**prpf8 – Pre-mRNA-processing factor 8 in Danio rerio**

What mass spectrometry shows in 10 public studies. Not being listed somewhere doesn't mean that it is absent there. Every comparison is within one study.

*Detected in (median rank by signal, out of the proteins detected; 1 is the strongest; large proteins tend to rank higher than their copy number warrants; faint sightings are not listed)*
• sperm: rank 210 of 4700 (1 study)
• gastrointestinal tract: rank 260 of 1700 (1 study)
• larval trunk: rank 590 of 5700 (1 study)
• PAC2 cells: rank 640 of 6400 (1 study)
• gut: rank 290 of 480 (1 study)
• larva: rank 540 of 1300 (1 study)
• liver: rank 1600 of 5200 (1 study)
• heart: rank 780 of 1200 (1 study)
• ventricle: rank 1700 of 5000 (1 study)
• atrium: rank 1800 of 5300 (1 study)
• eye: rank 1800 of 2700 (1 study)